== Spata22 Spermatogenesis-associated protein 22 in Mus musculus ==

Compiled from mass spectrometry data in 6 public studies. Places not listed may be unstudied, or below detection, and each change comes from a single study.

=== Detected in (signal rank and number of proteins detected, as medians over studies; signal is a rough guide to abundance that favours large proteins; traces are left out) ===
- subcutaneous adipose tissue  rank 3500 of 8700 (1 study)
- visceral adipose tissue  rank 3600 of 8700 (1 study)
- brown adipose tissue  rank 4000 of 7900 (1 study)
- testis  rank 4700 of 8400 (3 studies, 3900 to 6200)

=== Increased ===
- round spermatids vs late diplotene spermatocytes, in sorted male germ cells from mouse testis: quantified only in Round spermatids (n=3)
- zygotene vs leptotene spermatocytes, in sorted male germ cells from mouse testis: 26× (n=3)

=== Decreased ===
- early diplotene vs late pachytene spermatocytes, in sorted male germ cells from mouse testis: quantified only in Late pachytene (n=3)

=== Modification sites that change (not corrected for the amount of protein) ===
- S330 phosphorylation (Q5SV06): long-acting glucagon analogue vs vehicle, chow diet, in liver of mice: 3.9× higher (n=4)
- S330 phosphorylation (Q5SV06): long-acting glucagon analogue vs vehicle, wild type on high-fat diet, in liver of mice: 3.2× higher (n=4)